Title: Lipids in heads of wild-type (w1118) adult Drosophila melanogaster

Whole heads from one-week-old male and female fruit flies of the w1118 strain were pooled, and their lipids were extracted with MTBE and methanol and measured by reversed-phase LC-MS/MS in positive ion mode. w1118 carries a mutation in the white eye-pigment gene and is a common laboratory control background. The fly head contains brain, eyes, cuticle and some fat body, so its lipids do not come from neural tissue alone.

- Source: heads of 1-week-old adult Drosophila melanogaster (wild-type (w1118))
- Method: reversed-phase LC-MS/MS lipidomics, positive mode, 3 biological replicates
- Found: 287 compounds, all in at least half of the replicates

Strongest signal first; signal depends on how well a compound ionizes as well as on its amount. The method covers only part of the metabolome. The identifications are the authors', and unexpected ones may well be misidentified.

1. LPE 18:2
2. TG 12:0_14:0_14:0
3. TG 14:0_16:0_16:1
4. LPE 18:1
5. TG 12:0_16:0_16:1
6. PC 34:2
7. TG 12:0_14:0_16:1
8. LPC 18:2/0:0
9. TG 14:0_16:1_18:1
10. TG 14:0_16:1_16:1
11. TG 12:0_12:0_14:0
12. TG 14:0_16:0_18:1
13. TG 16:0_16:1_18:1
14. LPC 16:1
15. PE 16:0_18:2
16. LPE 16:0
17. TG 12:0_14:0_14:1
18. TG 14:0_14:1_16:1
19. LPC 16:0/0:0
20. TG 12:0_14:0_16:0
21. PE 18:0_18:2
22. PE 18:0_18:3
23. PE 18:2_18:2
24. LPC 18:1/0:0
25. TG 14:1_16:1_18:1
26. LPE 16:1
27. TG 16:1_16:1_18:1
28. PC 34:3
29. PE 16:0_18:1
30. TG 16:0_18:1_18:1
31. PC 36:3
32. LPC 18:2
33. LPE 18:0
34. TG 16:0_16:0_18:1
35. PC 18:2_18:2
36. LPE 18:3
37. PC 32:1
38. PC 34:1
39. LPC 16:0
40. TG 14:1_16:1_16:1
41. TG 12:0_14:1_16:1
42. LPC 18:1
43. PC 36:2
44. PC 16:1_16:1
45. PE 16:1_18:2
46. DG 16:0_16:1
47. PE 16:0_16:1
48. DG 16:0_18:1
49. TG 12:0_12:0_14:1
50. TG 16:1_18:1_18:1
51. TG 12:0_12:0_12:0
52. DG 16:1_18:1
53. PE 18:2_18:3
54. DG 14:0_16:1
55. TG 16:1_16:1_18:2
56. TG 14:0_14:0_16:0
57. DG 16:1_16:1
58. DG 18:2_18:2
59. PE 14:0_18:2
60. TG 12:0_14:1_14:1
61. LPC 18:3
62. DG 12:0_14:0
63. TG 16:1_18:1_18:2
64. TG 12:0_14:1_18:2
65. TG 14:0_15:1_18:1
66. DG 16:1_18:2
67. PC 32:2
68. CAR 18:1
69. DG 18:1_18:2
70. TG 14:0_15:0_16:1
71. LPC 14:0
72. LPC 18:0/0:0
73. TG 14:0_15:0_18:1
74. TG 15:0_16:1_18:1
75. DG 34:1
76. PC 16:0_16:0
77. CAR 16:0
78. DG 14:0_14:0
79. TG 13:0_14:0_16:1
80. TG 14:1_16:1_18:2
81. HexCer 34:1;O3
82. PS 36:4
83. PC 36:5
84. TG 14:0_15:1_16:1
85. PC 36:4
86. PC O-35:2
87. PC 30:1
88. PS 36:2
89. TG 13:0_14:0_14:1
90. TG 15:0_16:0_18:1
91. DG 34:2
92. DG 14:0_14:1
93. DG 18:1_18:1
94. DG 24:0
95. LPC 18:0
96. DG 30:1
97. DG 32:1
98. PS 36:3
99. CAR 18:2
100. TG 16:0_17:1_18:1
101. PE 34:2
102. PE 36:4
103. DG 26:0
104. PE 18:0_18:1
105. TG 12:0_14:0_15:0
106. DG 36:3
107. TG 12:0_13:0_14:0
108. PC 36:1
109. DG 26:1
110. MG 18:2
111. DG 36:4
112. LPE 14:0
113. TG 12:0_13:0_14:1
114. TG 14:0_13:1_16:1
115. PE 14:0_16:1
116. PE 36:3
117. PE 36:2
118. MG 18:1
119. TG 16:0_17:0_18:1
120. PE 36:5
121. DG 12:0_14:1
122. PE 34:3
123. DG 12:0_12:0
124. PS 36:6
125. Cer 14:1;O2/22:0
126. MG 16:1
127. DG 28:0
128. DG 32:2
129. TG 15:1_16:1_18:1
130. TG 13:0_16:1_18:2
131. CAR 16:1
132. PI 36:4
133. DG 34:3
134. TG 18:0_18:1_18:2
135. NAE 17:2
136. TG 12:0_14:1_16:2
137. TG 14:0_14:0_16:1
138. NAE 17:1
139. DG 36:2
140. PC 35:2
141. TG 16:0_16:1_16:1
142. TG 18:1_18:1_18:2
143. DG 14:1_16:1
144. PE 18:3_18:3
145. PC 30:0
146. PE 32:2
147. LPC 15:0/0:0
148. PS 36:5
149. TG 16:1_17:1_18:1
150. TG 14:0_13:1_14:1
151. TG 14:1_15:1_16:1
152. DG 18:2_18:3
153. PE 32:1
154. TG 16:0_18:1_20:1
155. LPC 17:1
156. TG 13:0_14:0_16:0
157. TG 12:0_16:1_18:3
158. HexCer 18:1;O2/16:0
159. PC 33:1
160. PC 33:2
161. TG 11:0_12:0_14:0
162. DG 14:0_16:0
163. TG 16:1_18:2_18:2
164. CE 18:2
165. LPE 17:1
166. Cer 14:1;O2/20:0
167. TG 16:0_18:1_19:1
168. CAR 14:0
169. PE 16:1_18:3
170. PI 36:3
171. TG 14:0_14:0_14:0
172. LPC 15:0
173. DG 28:1
174. DG 17:0_16:1
175. MG 16:0
176. TG 16:0_20:0_18:1
177. PE O-34:3
178. PC 34:4
179. CAR 24:0
180. PC O-36:2
181. DG 15:0_16:1
182. LPE 17:0
183. PS 34:2
184. TG 12:0_13:1_13:1
185. MG 14:0
186. DG 14:1_14:1
187. CAR 18:0
188. LPC 17:0/0:0
189. TG 16:1_16:1_18:3
190. PC 35:3
191. PI 34:2
192. HexCer 36:1;O3
193. DG 16:0_16:0
194. TG 16:0_18:1_18:2
195. PE 30:1
196. PI 36:5
197. Cer 14:1;O2/24:0
198. DG 18:0_18:1
199. TG 13:1_14:1_16:1
200. TG 17:0_18:1_18:2
201. PE 16:1_17:1
202. PC 32:0
203. TG 12:0_13:1_14:1
204. TG 12:0_12:0_13:1
205. TG 18:1_18:2_18:2
206. LPC O-18:0
207. TG 15:1_16:1_18:2
208. TG 13:1_16:1_18:2
209. PE 17:0_18:1
210. TG 14:1_14:1_16:1
211. TG 18:0_18:1_20:1
212. DG 14:1_18:2
213. CAR 22:0
214. PG 16:0_18:2
215. PE 36:6
216. TG 15:1_18:1_18:2
217. LPE 15:0
218. MG 18:3
219. LPE 20:0
220. PC 32:3
221. TG 16:0_18:0_18:1
222. LPC 17:0
223. PS 34:3
224. HexCer 32:1;O3
225. DG 33:1
226. PC 31:0
227. DG 15:0_18:2
228. DG 16:0_18:0
229. TG 13:1_13:1_14:1
230. TG 13:1_14:1_14:1
231. LPE O-16:2
232. PC 28:0
233. CAR 18:3
234. DG 13:0_16:1
235. CAR 20:0
236. LPE 20:1
237. DG 32:0
238. TG 12:0_14:1_18:3
239. PI 36:2
240. DG 36:1
241. PE 14:0_18:3
242. LPE O-18:3
243. PC 30:2
244. PC 38:2
245. MG 18:0
246. TG 48:3;O
247. TG 18:1_18:1_20:1
248. PI 34:3
249. DG 24:1
250. CE 20:2
251. TG 16:0_18:1_24:1
252. TG 13:1_14:1_18:2
253. LPC 14:1
254. TG 18:0_18:1_18:1
255. TG 16:1_18:1_24:1
256. PC O-34:1
257. TG 18:1_18:1_18:1
258. LPC 12:0
259. PG 16:0_18:1
260. TG 18:1_18:1_19:1
261. PI 34:1
262. TG 16:0_22:0_18:1
263. TG 16:0_18:1_23:1
264. DG 34:0
265. NAE 22:4
266. LPE 19:1
267. PC 37:2
268. PC 38:3
269. LPC 20:1/0:0
270. LPC 20:2/0:0
271. PE 40:2
272. PI 36:1
273. TG 18:0_18:1_20:3
274. TG 16:0_18:1_26:1
275. LPC 20:1
276. CE 20:3
277. PC O-38:6
278. LPC 20:2
279. DG 38:2
280. PC O-34:0
281. PC 40:2
282. LPC O-18:1
283. Cer 18:1;O2/22:0
284. PC 42:2
285. LPE 22:1
286. NAE 18:3
287. DG 30:5

Triglycerides built largely from short saturated and monounsaturated chains (12:0, 14:0, 16:1) are prominent near the top. These medium-chain species are characteristic of Drosophila and reflect fat body tissue in the head. Lysophospholipids also rank high, and in positive mode part of this signal may come from in-source breakdown of intact phospholipids; signal intensity is not comparable between lipid classes because they ionize differently.